Title: Protein NDRG3 (LOC107057310), Gallus gallus [A0A1D5PBY7]

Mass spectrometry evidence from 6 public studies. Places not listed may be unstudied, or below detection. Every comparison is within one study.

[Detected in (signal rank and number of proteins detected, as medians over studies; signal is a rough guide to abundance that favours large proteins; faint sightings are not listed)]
- brain | no. 1000 of 6300 (1 study)
- midbrain | no. 2200 of 5800 (1 study)
- bursa of Fabricius (Gallus gallus with Reticuloendotheliosis virus) | no. 2300 of 5600 (1 study)
- DT40 cells | no. 2000 of 4100 (1 study)
- chondrogenic micromass culture | no. 2600 of 5900 (1 study)
- liver | no. 2700 of 5300 (1 study)

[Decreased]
- chondrogenic micromass cultures from chicken embryonic limb bud chondroprogenitor cells; day 6 vs day 1 of chondrogenic culture: 1.5x (n=3)